Mus musculus Mitochondrial import inner membrane translocase subunit Tim22 (Timm22)

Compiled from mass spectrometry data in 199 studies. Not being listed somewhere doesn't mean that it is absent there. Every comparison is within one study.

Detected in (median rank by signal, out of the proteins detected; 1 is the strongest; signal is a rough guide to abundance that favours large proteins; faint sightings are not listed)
- hypothalamus; no. 1300 of 7100 (2 studies, 960 to 1700)
- hepatoma cells; no. 1700 of 8600 (1 study)
- brown adipose tissue; no. 1400 of 4600 (7 studies, 1200 to 2000)
- hippocampus; no. 1600 of 5300 (21 studies, middle half 1400 to 2800)
- striatum; no. 1800 of 6100 (4 studies, 1600 to 3900)
- heart; no. 1700 of 4900 (12 studies, middle half 1400 to 2400)
- olfactory bulb; no. 1800 of 5200 (2 studies, 1700 to 1900)
- cortex; no. 1800 of 5400 (2 studies, 1000 to 2600)
- skeletal muscle fibers; no. 1100 of 1800 (1 study)
- hippocampal neurons; no. 2200 of 7300 (2 studies)
- cerebellum; no. 2100 of 6300 (2 studies, 1900 to 2200)
- cerebral cortex; no. 2200 of 6800 (6 studies, 1500 to 5200)
- cardiomyocytes; no. 2100 of 5800 (2 studies, 1200 to 2900)
- IMG microglial cells; no. 2400 of 7700 (2 studies, 2000 to 2900)
- primary hepatocytes; no. 2000 of 4900 (2 studies, 1600 to 2300)
- right ventricle; no. 2000 of 5000 (2 studies, 1600 to 2400)
- pancreatic islets; no. 2700 of 8500 (2 studies, 2300 to 3100)
- left ventricle; no. 2100 of 4900 (3 studies, 1400 to 2500)
- frontal cortex; no. 2200 of 5400 (2 studies, 1600 to 2900)
- kidney; no. 2500 of 6700 (7 studies, 1300 to 6800)
- γδT17 cells; no. 2400 of 6100 (1 study)
- heart infarct border zone; no. 1700 of 2900 (1 study)
- brain; no. 2400 of 5800 (16 studies, middle half 2200 to 2800)
- small intestine epithelium; no. 2200 of 4900 (1 study)
- hepatocytes; no. 2700 of 6600 (3 studies, 2400 to 3900)
- brain endothelial cells; no. 2600 of 6400 (2 studies, 2000 to 3300)
- dentate gyrus; no. 2100 of 3800 (2 studies, 1800 to 2400)
- peritoneal macrophages; no. 2800 of 6800 (1 study)
- skeletal muscle; no. 2300 of 4600 (3 studies, 1500 to 3000)
- heart left ventricle; no. 2200 of 4200 (3 studies, 1500 to 2900)
- mammary xenograft tumor (Homo sapiens with Mus musculus); no. 3200 of 8100 (1 study)
- subcutaneous white adipose tissue; no. 3000 of 6900 (2 studies, 2200 to 3800)
- gonadal white adipocytes; no. 3200 of 7600 (1 study)
- liver; no. 2800 of 5800 (30 studies, middle half 2500 to 3300)
- lung adenocarcinoma cells; no. 2700 of 5500 (1 study)
- intestinal epithelial cells; no. 3200 of 7300 (1 study)
- retina; no. 3100 of 6700 (4 studies, 2400 to 4900)
- tibialis anterior muscle; no. 2100 of 3000 (1 study)
- visceral adipose tissue; no. 3600 of 8700 (1 study)
- prefrontal cortex; no. 3100 of 6300 (2 studies, 2400 to 3800)
- subcutaneous adipose tissue; no. 3700 of 8700 (1 study)
- splenic red pulp macrophages; no. 3200 of 6400 (1 study)
- corpus callosum; no. 2900 of 5100 (2 studies, 2800 to 2900)
- primary neurons; no. 3800 of 9200 (1 study)
- cortical neurons; no. 3200 of 6000 (3 studies, 1000 to 4200)
- glomerulus; no. 3300 of 6300 (3 studies, 2400 to 4000)
- cortical cultures (Mus musculus with Human alphaherpesvirus 1); no. 2700 of 4100 (1 study)
- BV-2 cells; no. 3500 of 7100 (2 studies, 3100 to 4000)
- CD4+ T cells; no. 3400 of 6600 (2 studies, 3400 to 3500)
- cortical cultures; no. 2800 of 4200 (1 study)
- gastric epithelial cells; no. 2900 of 4400 (1 study)
- primary myoblasts; no. 3400 of 6000 (1 study)
- NIH-3T3 cells; no. 3600 of 6800 (1 study)
- marginal zone B cells; no. 3100 of 4900 (1 study)
- splenic marginal zone B cells; no. 3100 of 4900 (1 study)
- alveolar macrophages; no. 2800 of 4000 (1 study)
- cardiac outflow tract; no. 3500 of 6200 (1 study)
- embryonic stem cells; no. 3100 of 4900 (5 studies, 1600 to 4400)
- pancreas; no. 4000 of 7400 (2 studies, 3700 to 4200)
- embryonic fibroblasts; no. 3800 of 6900 (7 studies, 3200 to 4400)
- intestine; no. 4200 of 8000 (1 study)
- colon epithelial cells; no. 3200 of 4700 (1 study)
- CD8+ T cells; no. 4100 of 7100 (7 studies, 3300 to 5100)
- activated B cells; no. 4400 of 7800 (2 studies, 4100 to 4600)
- colon; no. 4800 of 9400 (2 studies, 4300 to 5400)
- stomach; no. 4400 of 7700 (1 study)
- right atrium; no. 3700 of 5500 (1 study)
- nucleus accumbens; no. 3600 of 5400 (1 study)
- left atrium; no. 3700 of 5500 (1 study)
- microglia; no. 4500 of 7200 (4 studies, 4100 to 4900)
- spinal cord stem cell cultures; no. 4700 of 7700 (1 study)
- pancreatic cancer cells; no. 4600 of 7100 (1 study)
- colon epithelium (Mus musculus with Citrobacter rodentium); no. 4400 of 6300 (1 study)
- thoracic aorta; no. 4900 of 7900 (1 study)
- spleen; no. 5100 of 8200 (4 studies, 4300 to 6100)
- cytotoxic T cells; no. 4600 of 6600 (1 study)
- Hepa 1-6 cells; no. 5100 of 7800 (1 study)
- spinal cord macrophages; no. 5300 of 8400 (1 study)
- ovary; no. 5300 of 7900 (1 study)
- blood progenitor cells; no. 5500 of 8300 (1 study)
- thalamus; no. 5700 of 8800 (1 study)

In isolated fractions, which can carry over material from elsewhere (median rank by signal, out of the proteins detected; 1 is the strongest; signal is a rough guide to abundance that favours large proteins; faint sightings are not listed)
- brain, mitochondria; no. 340 of 1900 (1 study)
- hippocampus, synaptosomes; no. 1400 of 6600 (2 studies, 1300 to 1500)
- bone marrow, membranes; no. 1900 of 8500 (1 study)
- cerebral cortex, synaptosomes; no. 2000 of 8100 (1 study)

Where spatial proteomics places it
- mitochondrion; E14TG2a cells

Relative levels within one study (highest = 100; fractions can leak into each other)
- right ventricle 100, left ventricle 84, right atrium 36, left atrium 33
- BV-2 cells 100, cultured microglia 30, microglia 25
- dorsal spinal cord 100, paw skin 30, sciatic nerve 27
- fractions of 4T1 cells: blebbisomes 100, 2800 g pellet 79, motile vesicles 36, large extracellular vesicles 11, down to small extracellular vesicles 3

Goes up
- primary B cells from mouse lymph nodes; activated vs naive: 2-fold (n=3)
- B cells purified from lymph nodes of adult C57BL/6 mice; anti-CD40 + IL-4 (40 h) vs naive: 1.6-fold (n=3)
- B cells purified from lymph nodes of adult C57BL/6 mice; anti-IgM + IL-4 (40 h) vs naive: 1.6-fold (n=3)
- biceps femoris muscle of young mice; voluntary wheel running vs sedentary, female mice at ZT4: 1.8-fold (n=3)
- brain of C57BL/6J mice; 4 weeks vs 1 week of age: 2.2-fold (n=9)
- brown adipose tissue of adult mice; germline Ucp1 knockout vs wild type: 1.4-fold (n=8)
- primary CD4+ T cells from mice transduced with an empty vector; CD3/CD28 activation for 24 h vs non-stimulated, empty vector: 1.6-fold (n=4)
- kidney of C57BL/6J mice; 4 weeks vs 1 week of age: 2.4-fold (n=10)
- liver tissue of adult male C57BL/6N mice on a chow diet; IMT vs vehicle, both on a chow diet: 1.6-fold (n=3)
- liver tissue of adult male C57BL/6N mice on a high-fat diet; IMT vs vehicle, both on a high-fat diet: 1.7-fold (n=3)
- ultrapure mitochondria isolated from liver of adult male C57BL/6N mice on a chow diet; IMT vs vehicle, both on a chow diet: 1.8-fold (n=3)
- ultrapure mitochondria isolated from liver of adult male C57BL/6N mice on a high-fat diet; IMT vs vehicle, both on a high-fat diet: 1.9-fold (n=3)
- liver of mice; liver-specific Lonp1 knockout vs wild type: 2.3-fold (n=3)
- mouse MBEC4 brain microvascular endothelial cells; low arginine vs normal arginine medium, both with GCN2iB: 1.6-fold (n=3)
- primary hepatocytes isolated from liver of adult male C57BL/6NTac mice and 2D-cultured vs liver of adult male C57BL/6NTac mice; 24 h 2D culture of primary hepatocytes vs whole liver: 2-fold (n=8)
- sciatic nerve of 12-week-old female mice; spared nerve injury vs sham surgery, 7 days after: 1.7-fold (n=6)
- striatum of mice; R6/2 vs non-carrier, both with astrocyte-targeted ZFP: 1.9-fold (n=3)
- subcutaneous white adipose tissue of male C57BL/6J mice; cold (5 °C) vs thermoneutral (30 °C), 3 weeks: 3.9-fold (n=5)

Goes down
- splenic follicular B cells from mice, sorted and activated in culture with anti-IgM and IL-4 for 24 h; Myc knockout vs control: 1.8-fold (n=3)
- splenic CD23+ B cells from mice, purified and stimulated in vitro; TLR9 ligand added vs none, in wild-type B cells stimulated with anti-IgM and anti-CD40: 1.5-fold (n=4)
- splenic CD23+ B cells from mice, purified and stimulated in vitro; TLR9 ligand added vs none, in Rock1 knockout B cells stimulated with anti-IgM and anti-CD40: 1.5-fold (n=4)
- in vitro activated cytotoxic T lymphocytes from mouse, maintained in IL-2; Usp30 knockout vs wild type, IL-2 maintained: 4.8-fold (n=4)
- in vitro activated cytotoxic T lymphocytes from mouse, maintained in IL-2; Usp30 knockout vs wild type, both restimulated with anti-CD3 for 4.5 h: 3.8-fold (n=4)
- in vitro activated cytotoxic T lymphocytes from mouse, maintained in IL-2; Usp30 knockout vs wild type, both restimulated with anti-CD3 for 4.5 h plus cycloheximide: 5-fold (n=4)
- epiblast-like cells differentiated for 48 h from mouse J1 embryonic stem cells vs naive mouse J1 embryonic stem cells cultured in 2i/LIF; epiblast-like cells (48 h differentiation) vs naive embryonic stem cells, both wild type: 10-fold (n=3)
- heart tissue of mice; heterozygous Chchd10 mutant knock-in vs wild type: 1.5-fold (n=4)
- phagosomes isolated from RAW264.7 mouse macrophages; IFN-γ activation vs resting: quantified only in resting (n=3)

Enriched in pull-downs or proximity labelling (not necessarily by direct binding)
- streptavidin pull-downs of biotinylated proteins from isolated cortical blood vessels of adult mice with astrocyte-specific AAV expression; astrocyte TurboID endfoot pull-down vs tdTomato control pull-down, both PBS-injected: quantified only in TurboID PBS (n=3)
- streptavidin pull-downs of biotinylated proteins from isolated cortical blood vessels of adult mice with astrocyte-specific AAV expression; astrocyte TurboID endfoot pull-down vs tdTomato control pull-down, both LPS-injected: quantified only in TurboID LPS (n=3)

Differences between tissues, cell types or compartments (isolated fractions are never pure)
- extracellular vesicles from mouse 4T1 breast cancer cells; MoVes vs small EVs: 15-fold higher (n=3)
- extracellular vesicles from mouse 4T1 breast cancer cells; MoVes vs large EVs: 2.7-fold higher (n=3)
- Mus musculus; isolated brain endothelial cells vs full brain tissue: 2.2-fold lower (n=4)
- heart tissue of mice; left atrium vs left ventricle: 2.5-fold lower (n=3)
- heart tissue of mice; right atrium vs right ventricle: 2.7-fold lower (n=3)